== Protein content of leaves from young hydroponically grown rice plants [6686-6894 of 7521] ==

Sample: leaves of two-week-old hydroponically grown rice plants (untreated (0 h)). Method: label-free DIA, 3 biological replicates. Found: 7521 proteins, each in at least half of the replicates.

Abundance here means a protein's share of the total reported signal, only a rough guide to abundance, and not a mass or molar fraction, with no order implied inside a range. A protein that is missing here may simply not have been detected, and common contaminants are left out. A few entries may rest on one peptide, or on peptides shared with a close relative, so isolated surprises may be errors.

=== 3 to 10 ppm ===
ADA2 (Transcriptional adapter ADA2); AL1 (RAP domain-containing protein, chloroplastic); AMT2-1 (Ammonium transporter 2 member 1); ATG8A (Autophagy-related protein 8A); atpH (ATP synthase subunit c, chloroplastic); B1288B10.10 (Expressed protein); BRI1 (Brassinosteroid LRR receptor kinase BRI1); CCMH (Cytochrome c-type biogenesis CcmH-like mitochondrial protein); CDKB2-1 (Cyclin-dependent kinase B2-1); Cht3 (Chitinase 3); CYP701A8 (Ent-sandaracopimaradiene 3-hydroxylase); GATA20 (GATA transcription factor 20); GT43A (Probable beta-1,4-xylosyltransferase GT43A); HSP24.1 (24.1 kDa heat shock protein, mitochondrial); KIN17 (KIN17-like protein); KIN5A (Kinesin-like protein KIN-5A); LEA17 (Late embryogenesis abundant protein 17); LOC_Os11g07850 (Protein-tyrosine phosphatase); MOCS2 (Molybdopterin synthase catalytic subunit); MT2B (Metallothionein-like protein 2B); NEK6 (Serine/threonine-protein kinase Nek6); NRAMP2 (Metal transporter Nramp2); OJ1012B02.16 (SH3 domain-containing protein); OJ1019_E02.13 (Uncharacterized protein); OJ1118_A06.14-1 (Os08g0500200 protein); OJ1134F05.19 (Abscisic acid-induced protein); OJ1178_D01.11-1 (Sulfate transporter); OJ1263_E10.7 (MATE efflux protein).
Os01g0125900 (Os01g0125900 protein); Os01g0168500 (Os01g0168500 protein); Os01g0172200 (DEAD-box ATP-dependent RNA helicase 14); Os01g0268800 (Os01g0268800 protein); Os01g0283700 (Cinnamoyl-CoA reductase); Os01g0300850 (Os01g0300850 protein); Os01g0680400 (Os01g0680400 protein); Os01g0788700 (Os01g0788700 protein); Os01g0802850 (Os01g0802850 protein); Os01g0815700 (Os01g0815700 protein); Os01g0876900 (Os01g0876900 protein); Os01g0908400 (Os01g0908400 protein); Os01g0914300 (Os01g0914300 protein); Os01g0916300 (Polyglutamine-binding protein 1); Os01g0971000 (Os01g0971000 protein); Os01g0971400 (Cysteine protease CP1); Os02g0141000 (Putative gamma-glutamylcyclotransferase); Os02g0255200 (Small ribosomal subunit protein uS8c); Os02g0301000 (Zinc finger CCCH domain-containing protein 15); Os02g0321800 (Endoplasmic reticulum transmembrane protein); Os02g0435000 (Translocation protein SEC62); Os02g0519300 (Os02g0519300 protein); Os02g0638400 (Os02g0638400 protein); Os02g0656500 (Os02g0656500 protein); Os02g0702100 (Os02g0702100 protein); Os02g0715300 (Os02g0715300 protein); Os02g0730700 (Nucellin-like aspartic protease); Os02g0803200 (Small ribosomal subunit protein uS15c).
Os02g0822800 (Acyl-CoA binding protein-like); Os03g0138700 (Os03g0138700 protein); Os03g0165400 (Beta-galactosidase 5); Os03g0238800 (Os03g0238800 protein); Os03g0244200 (Os03g0244200 protein); Os03g0253500 (Os03g0253500 protein); Os03g0258200 (Os03g0258200 protein); Os03g0268200 (Os03g0268200 protein); Os03g0274700 (Os03g0274700 protein); Os03g0281600 (Os03g0281600 protein); Os03g0295050 (Os03g0295050 protein); Os03g0301700 (Probable protein phosphatase 2C 33); Os03g0350300 (Os03g0350300 protein); Os03g0370500 (Centromere/microtubule binding protein); Os03g0669800 (Os03g0669800 protein); Os03g0676300 (Expressed protein); Os03g0719500 (Os03g0719500 protein); Os03g0744675 (Os03g0744675 protein); Os03g0754900 (Cleavage stimulation factor 50 kDa subunit); Os03g0760800 (Os03g0760800 protein); Os03g0799700 (Probable GTP-binding protein OBGC2); Os04g0165000 (Os04g0165000 protein); Os04g0223000 (Os04g0223000 protein); Os04g0370900 (Os04g0370900 protein); Os04g0386500 (Os04g0386500 protein); Os04g0480400 (Os04g0480400 protein); Os04g0508900 (General transcription factor IIH subunit); Os04g0531500 (Os04g0531500 protein).
Os04g0537800 (Os04g0537800 protein); Os04g0602400 (Maltose excess protein 1-like, chloroplastic); Os04g0616100 (Os04g0616100 protein); Os04g0649700 (OSJNBb0059K02.5 protein); Os05g0106000 (Os05g0106000 protein); Os05g0239150 (Zinc finger BED domain-containing protein RICESLEEPER 1); Os05g0269100 (Os05g0269100 protein); Os05g0315200 (Os05g0315200 protein); Os05g0409300 (Cysteine proteinase inhibitor 3); Os05g0509700 (Os05g0509700 protein); Os05g0518300 (GDSL-like lipase/hydrolase); Os05g0587100 (Probable protein phosphatase 2C 52); Os06g0116800 (GFA2); Os06g0155300 (Os06g0155300 protein); Os06g0226700 (Auxin-induced basic helix-loop-helix transcription); Os06g0244000 (Os06g0244000 protein); Os06g0623600 (Cinnamoyl-CoA reductase); Os06g0650600 (Transmembrane 9 superfamily member); Os06g0729400 (Os06g0729400 protein); Os07g0211400 (protein-serine/threonine phosphatase); Os07g0283200 (Os07g0283200 protein); Os07g0520900 (Os07g0520900 protein); Os07g0557500 (Os07g0557500 protein); Os07g0563700 (Elongator complex protein 1); Os07g0598000 (NADPH HC toxin reductase); Os07g0601100 (Os07g0601100 protein); Os07g0692900 (E1 ubiquitin-activating enzyme); Os08g0103400 (S-acyltransferase).
Os08g0155100 (27k vesicle-associated membrane protein-associated protein); Os08g0158900 (Os08g0158900 protein); Os08g0160000 (Os08g0160000 protein); Os08g0206700 (Os08g0206700 protein); Os08g0266600 (Nucleoporin Nup43); Os08g0452100 (Os08g0452100 protein); Os08g0507100 (Cyt-P450 monooxygenase); Os08g0510500 (Os08g0510500 protein); Os08g0513400 (Os08g0513400 protein); Os08g0545000 (Os08g0545000 protein); Os09g0105700 (Os09g0105700 protein); Os09g0376800 (Os09g0376800 protein); Os09g0509300 (Os09g0509300 protein); Os09g0516900 (C2 domain-containing protein-like); Os09g0544300 (Os09g0544300 protein); Os09g0558200 (Os09g0558200 protein); Os09g0571200 (Os09g0571200 protein); Os10g0104700 (Os10g0104700 protein); Os10g0183900 (rRNA adenine N(6)-methyltransferase); Os10g0497800 (Os10g0497800 protein); Os10g0580700 (Ankyrin protein); Os11g0123400 (ethanolamine-phosphate cytidylyltransferase); Os11g0201900 (Os11g0201900 protein); Os11g0479000 (Os11g0479000 protein); Os11g0490900 (Os11g0490900 protein); Os11g0499600 (Os11g0499600 protein); Os11g0629400 (Protein SPIRAL1-like 2); Os12g0105200 (Ribosome assembly factor mrt4).
Os12g0194700 (Os12g0194700 protein); Os12g0204500 (Os12g0204500 protein); Os12g0438000/Os07g0545300 (Probable histone H2A.7); Os12g0508266 (Os12g0508266 protein); Os12g0616200 (50S ribosomal protein L14, chloroplastic); Os12g0624100 (Os12g0624100 protein); OSJNBa0014O06.7 (Large ribosomal subunit protein mL43); OSJNBa0047E24.28 (Protein-lysine N-methyltransferase Os03g0749900); OSJNBa0053E05.23 (Btz domain-containing protein); OSJNBa0063C18.8 (OSJNBa0063C18.8 protein); OSJNBa0069E14.4 (Hydrogenase); OSJNBa0082M15.3 (Os10g0548800 protein); OsJ_01689 (NB-ARC domain-containing protein); OsJ_02026 (Reverse transcriptase domain-containing protein); OsJ_02633 (RRM domain-containing protein); OsJ_03050 (Protein-lysine N-methyltransferase OsJ_03050); OsJ_03118 (Uncharacterized protein); OsJ_03379 (PARP-type domain-containing protein); OsJ_04152 (Uncharacterized protein); OsJ_04439 (FAD-binding domain-containing protein); OsJ_05012 (Uncharacterized protein); OsJ_05291 (Uncharacterized protein); OsJ_05724 (Uncharacterized protein); OsJ_07042 (Late embryogenesis abundant protein LEA-2 subgroup domain-containing protein); OsJ_08375 (TCP domain-containing protein); OsJ_08759 (N-alpha-acetyltransferase 35, NatC auxiliary subunit); OsJ_08918 (Uncharacterized protein); OsJ_09111 (Uncharacterized protein).
OsJ_10024 (Branched-chain-amino-acid aminotransferase); OsJ_10752 (Uncharacterized protein); OsJ_10883 (Mitochondrial fission 1 protein); OsJ_11951 (Dehydrin (Having alternative splicing products)); OsJ_12058 (Transposon protein, putative, CACTA, En/Spm sub-class); OsJ_12657 (Ankyrin); OsJ_13016 (Squalene synthase); OsJ_15949 (ABC transporter C family member 9); OsJ_15989 (Bet v I/Major latex protein domain-containing protein); OsJ_16441 (Uncharacterized protein); OsJ_17167 (Gamma-tubulin complex component); OsJ_17531 (Thioredoxin domain-containing protein); OsJ_19269 (non-specific serine/threonine protein kinase); OsJ_21767 (Uncharacterized protein); OsJ_22354 (3-hydroxyisobutyrate dehydrogenase); OsJ_25446 (Protein CHROMATIN REMODELING 5); OsJ_25460 (Nucleolar protein 56); OsJ_25909 (Actin-related protein 3); OsJ_26765 (Uncharacterized protein); OsJ_28077 (Uncharacterized protein); OsJ_28585 (Uncharacterized protein); OsJ_31613 (Protein kinase domain-containing protein); OsJ_31968 (Myosin); OsJ_32261 (D-isomer specific 2-hydroxyacid dehydrogenase NAD-binding domain-containing protein); OsJ_33966 (HVA22-like protein); OsJ_36320 (Uncharacterized protein); P0039H02.110 (Aldehyde oxidase); P0410E03.33-2 (DUF642 domain-containing protein).
P0410E11.135 (Transfactor); P0461B08.3 (UDP-glucose:glycoprotein glucosyltransferase); P0489B03.44-1 (Elicitor inducible beta-1,3-glucanase NtEIG-E76); P0566A10.33-2 (Uncharacterized protein); PHOT1A (Phototropin-1A); PHR (Deoxyribodipyrimidine photo-lyase); PP2C06 (Probable protein phosphatase 2C 6); RISBZ2 (bZIP transcription factor RISBZ2); RPL39B/RPL39C/RPL39A (Large ribosomal subunit protein eL39y); RPS27AA (Ubiquitin-ribosomal protein eS31z fusion protein); RR21 (Two-component response regulator ORR21); SIT2 (L-type lectin-domain containing receptor kinase SIT2); TPC1 (Two pore calcium channel protein 1).